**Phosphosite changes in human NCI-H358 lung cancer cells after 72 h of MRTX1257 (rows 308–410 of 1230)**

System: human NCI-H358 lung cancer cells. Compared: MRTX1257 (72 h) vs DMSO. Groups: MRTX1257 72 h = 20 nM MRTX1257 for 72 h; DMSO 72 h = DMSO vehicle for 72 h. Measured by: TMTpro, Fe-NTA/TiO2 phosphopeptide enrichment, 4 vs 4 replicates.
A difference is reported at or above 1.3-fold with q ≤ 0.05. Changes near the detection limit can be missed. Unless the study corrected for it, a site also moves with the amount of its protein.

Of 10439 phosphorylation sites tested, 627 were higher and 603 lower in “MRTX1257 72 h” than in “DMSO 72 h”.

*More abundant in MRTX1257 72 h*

| gene | residue | accession | protein name | factor | q |
| --- | --- | --- | --- | --- | --- |
| APBA1 | S568 | Q02410 | Amyloid-beta A4 precursor protein-binding family A member 1 | 1.8-fold | 0.03 |
| SLC26A2 | S36 | P50443 | Sulfate transporter | 1.8-fold | 0.02 |
| CEP170B | S511 | Q9Y4F5 | Centrosomal protein of 170 kDa protein B | 1.8-fold | 0.009 |
| ROBO1 | S1055 | Q9Y6N7 | Roundabout homolog 1 | 1.8-fold | 0.008 |
| ILRUN | S215 | Q9H6K1 | Protein ILRUN | 1.8-fold | 0.03 |
| GRHL1 | S25 | Q9NZI5 | Grainyhead-like protein 1 homolog | 1.8-fold | 0.001 |
| GPRC5A | S301 | Q8NFJ5 | Retinoic acid-induced protein 3 | 1.8-fold | 0.02 |
| SLBP | S23 | Q14493 | Histone RNA hairpin-binding protein | 1.8-fold | 0.05 |
| ARHGEF17 | S546 | Q96PE2 | Rho guanine nucleotide exchange factor 17 | 1.8-fold | 0.01 |
| FOXA1 | S307 | P55317 | Hepatocyte nuclear factor 3-alpha | 1.8-fold | 0.005 |
| CASP2 | S340 | P42575 | Caspase-2 | 1.8-fold | 0.01 |
| TLE1 | T319 | Q04724 | Transducin-like enhancer protein 1 | 1.8-fold | 0.002 |
| SARG | S133 | Q9BW04 | Specifically androgen-regulated gene protein | 1.8-fold | 0.02 |
| ZNF608 | S1430 | Q9ULD9 | Zinc finger protein 608 | 1.8-fold | 0.007 |
| TMEM201 | T457 | Q5SNT2 | Transmembrane protein 201 | 1.8-fold | 0.02 |
| TLN2 | T1843 | Q9Y4G6 | Talin-2 | 1.8-fold | 0.02 |
| C6orf132 | S438 | Q5T0Z8 | Uncharacterized protein C6orf132 | 1.8-fold | 0.02 |
| ZSWIM8 | S1092 | A7E2V4 | Zinc finger SWIM domain-containing protein 8 | 1.8-fold | 0.01 |
| SYNPO2 | S604 | Q9UMS6 | Synaptopodin-2 | 1.8-fold | 0.01 |
| STIM1 | S668 | Q13586 | Stromal interaction molecule 1 | 1.8-fold | 0.009 |
| C6orf132 | S373 | Q5T0Z8 | Uncharacterized protein C6orf132 | 1.8-fold | 0.006 |
| GLCCI1 | S398 | Q86VQ1 | Glucocorticoid-induced transcript 1 protein | 1.8-fold | 0.005 |
| VCL | S346 | P18206 | Vinculin | 1.8-fold | 0.01 |
| CLEC16A | S863 | Q2KHT3 | Protein CLEC16A | 1.8-fold | 0.006 |
| SCEL | S312 | O95171 | Sciellin | 1.8-fold | 0.04 |
| DCLK1 | S352 | O15075 | Serine/threonine-protein kinase DCLK1 | 1.8-fold | 0.04 |
| PTK6 | Y447 | Q13882 | Protein-tyrosine kinase 6 | 1.8-fold | 0.04 |
| TMEM201 | S441 | Q5SNT2 | Transmembrane protein 201 | 1.8-fold | 0.01 |
| MAP2 | S886 | P11137 | Microtubule-associated protein 2 | 1.8-fold | 0.04 |
| U2SURP | S974 | O15042 | U2 snRNP-associated SURP motif-containing protein | 1.8-fold | 0.002 |
| RFX7 | S418 | Q2KHR2 | DNA-binding protein RFX7 | 1.8-fold | 0.02 |
| PALLD | S641 | Q8WX93 | Palladin | 1.8-fold | 0.02 |
| PPP1R13L | S140 | Q8WUF5 | RelA-associated inhibitor | 1.8-fold | 0.005 |
| MYLK | S1776 | Q15746 | Myosin light chain kinase, smooth muscle | 1.8-fold | 0.004 |
| NCKAP5L | S630 | Q9HCH0 | Nck-associated protein 5-like | 1.8-fold | 0.04 |
| ADD1 | S586 | P35611 | Alpha-adducin | 1.8-fold | 0.02 |
| MACO1 | S332 | Q8N5G2 | Macoilin | 1.8-fold | 0.005 |
| TCP11L1 | S55 | Q9NUJ3 | T-complex protein 11-like protein 1 | 1.8-fold | 0.04 |
| RBL2 | S1080 | Q08999 | Retinoblastoma-like protein 2 | 1.8-fold | 0.02 |
| GORASP2 | T222 | Q9H8Y8 | Golgi reassembly-stacking protein 2 | 1.8-fold | 0.02 |
| LUZP1 | S233 | Q86V48 | Leucine zipper protein 1 | 1.8-fold | 0.02 |
| FTSJ3 | S335 | Q8IY81 | pre-rRNA 2'-O-ribose RNA methyltransferase FTSJ3 | 1.8-fold | 0.05 |
| ARHGEF17 | S735 | Q96PE2 | Rho guanine nucleotide exchange factor 17 | 1.8-fold | 0.007 |
| ABLIM1 | S655 | O14639 | Actin-binding LIM protein 1 | 1.8-fold | 0.008 |
| PDLIM2 | S129 | Q96JY6 | PDZ and LIM domain protein 2 | 1.8-fold | 0.009 |
| ABLIM1 | S458 | O14639 | Actin-binding LIM protein 1 | 1.8-fold | 0.01 |
| PCDH7 | S974 | O60245 | Protocadherin-7 | 1.8-fold | 0.003 |
| ALAD | S215 | P13716 | Delta-aminolevulinic acid dehydratase | 1.8-fold | 0.002 |
| GLCCI1 | S148 | Q86VQ1 | Glucocorticoid-induced transcript 1 protein | 1.8-fold | 0.009 |
| DCLK1 | S353 | O15075 | Serine/threonine-protein kinase DCLK1 | 1.8-fold | 0.05 |
| LMO7 | S1593 | Q8WWI1 | LIM domain only protein 7 | 1.7-fold | 0.002 |

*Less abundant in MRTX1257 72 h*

| gene name | site | protein id | description | factor | q |
| --- | --- | --- | --- | --- | --- |
| KIAA1671 | S465 | Q9BY89 | Uncharacterized protein KIAA1671 | 1.7-fold | 0.01 |
| EHBP1 | S408 | Q8NDI1 | EH domain-binding protein 1 | 1.7-fold | 0.04 |
| MACF1 | S7330 | Q9UPN3 | Microtubule-actin cross-linking factor 1, isoforms 1/2/3/4/5 | 1.7-fold | 0.006 |
| SLITRK6 | S694 | Q9H5Y7 | SLIT and NTRK-like protein 6 | 1.7-fold | 0.004 |
| LBR | S99 | Q14739 | Delta(14)-sterol reductase LBR | 1.7-fold | 0.009 |
| TNKS1BP1 | S228 | Q9C0C2 | 182 kDa tankyrase-1-binding protein | 1.7-fold | 0.009 |
| BCAR3 | S83 | O75815 | Breast cancer anti-estrogen resistance protein 3 | 1.7-fold | 0.006 |
| NOP2 | S58 | P46087 | 28S rRNA (cytosine(4447)-C(5))-methyltransferase | 1.7-fold | 0.007 |
| MLPH | S266 | Q9BV36 | Melanophilin | 1.7-fold | 0.04 |
| ANP32A | S27 | P39687 | Acidic leucine-rich nuclear phosphoprotein 32 family member A | 1.7-fold | 0.04 |
| CRYBG1 | S892 | Q9Y4K1 | Beta/gamma crystallin domain-containing protein 1 | 1.7-fold | 0.01 |
| JPT1 | S88 | Q9UK76 | Jupiter microtubule associated homolog 1 | 1.7-fold | 0.004 |
| CARMIL1 | S122 | Q5VZK9 | F-actin-uncapping protein LRRC16A | 1.7-fold | 0.004 |
| ATR | T1989 | Q13535 | Serine/threonine-protein kinase ATR | 1.7-fold | 0.01 |
| FOXA2 | S303 | Q9Y261 | Hepatocyte nuclear factor 3-beta | 1.7-fold | 0.005 |
| MAP3K4 | S431 | Q9Y6R4 | Mitogen-activated protein kinase kinase kinase 4 | 1.7-fold | 0.006 |
| PEX14 | S275 | O75381 | Peroxisomal membrane protein PEX14 | 1.7-fold | 0.05 |
| UBE3A | S218 | Q05086 | Ubiquitin-protein ligase E3A | 1.7-fold | 0.006 |
| SRPK1 | S311 | Q96SB4 | SRSF protein kinase 1 | 1.7-fold | 0.006 |
| ATXN2L | S111 | Q8WWM7 | Ataxin-2-like protein | 1.7-fold | 0.002 |
| CTDSPL2 | S9 | Q05D32 | CTD small phosphatase-like protein 2 | 1.7-fold | 0.02 |
| KNSTRN | S171 | Q9Y448 | Small kinetochore-associated protein | 1.7-fold | 0.03 |
| EML4 | S176 | Q9HC35 | Echinoderm microtubule-associated protein-like 4 | 1.7-fold | 0.05 |
| NAA10 | S186 | P41227 | N-alpha-acetyltransferase 10 | 1.7-fold | 0.002 |
| MBP | S19 | P02686 | Myelin basic protein | 1.7-fold | 0.003 |
| ERCC6L | S1028 | Q2NKX8 | DNA excision repair protein ERCC-6-like | 1.7-fold | 0.007 |
| AHNAK | S135 | Q09666 | Neuroblast differentiation-associated protein AHNAK | 1.7-fold | 0.006 |
| PLEC | S4408 | Q15149 | Plectin | 1.7-fold | 0.005 |
| SF3B1 | S488 | O75533 | Splicing factor 3B subunit 1 | 1.7-fold | 0.005 |
| KIF11 | T926 | P52732 | Kinesin-like protein KIF11 | 1.7-fold | 0.02 |
| MAP1B | S1965 | P46821 | Microtubule-associated protein 1B | 1.7-fold | 0.006 |
| LMNA | S428 | P02545 | Prelamin-A/C | 1.7-fold | 0.007 |
| ATAD1 | S317 | Q8NBU5 | Outer mitochondrial transmembrane helix translocase | 1.7-fold | 0.006 |
| ZNF318 | S527 | Q5VUA4 | Zinc finger protein 318 | 1.7-fold | 0.01 |
| JAG1 | S1210 | P78504 | Protein jagged-1 | 1.7-fold | 0.008 |
| MAP1B | S1154 | P46821 | Microtubule-associated protein 1B | 1.7-fold | 0.009 |
| TPX2 | T147 | Q9ULW0 | Targeting protein for Xklp2 | 1.7-fold | 0.006 |
| PTK2 | S910 | Q05397 | Focal adhesion kinase 1 | 1.7-fold | 0.009 |
| WDR62 | S49 | O43379 | WD repeat-containing protein 62 | 1.7-fold | 0.02 |
| SMC4 | S28 | Q9NTJ3 | Structural maintenance of chromosomes protein 4 | 1.7-fold | 0.006 |
| ASPH | S29 | Q12797 | Aspartyl/asparaginyl beta-hydroxylase | 1.7-fold | 0.01 |
| FRMD4B | S608 | Q9Y2L6 | FERM domain-containing protein 4B | 1.7-fold | 0.01 |
| CD2AP | S232 | Q9Y5K6 | CD2-associated protein | 1.7-fold | 0.03 |
| APBB2 | S229 | Q92870 | Amyloid beta precursor protein binding family B member 2 | 1.7-fold | 0.002 |
| HSPH1 | S809 | Q92598 | Heat shock protein 105 kDa | 1.7-fold | 0.008 |
| TRERF1 | S491 | Q96PN7 | Transcriptional-regulating factor 1 | 1.7-fold | 0.006 |
| PROSER2 | S43 | Q86WR7 | Proline and serine-rich protein 2 | 1.7-fold | 0.005 |
| RTN3 | S246 | O95197 | Reticulon-3 | 1.7-fold | 0.003 |
| EHBP1 | S335 | Q8NDI1 | EH domain-binding protein 1 | 1.7-fold | 0.001 |
| FASN | S974 | P49327 | Fatty acid synthase | 1.7-fold | 0.004 |
| MAP1B | S1501 | P46821 | Microtubule-associated protein 1B | 1.7-fold | 0.008 |
| ARID1A | S1944 | O14497 | AT-rich interactive domain-containing protein 1A | 1.7-fold | 0.04 |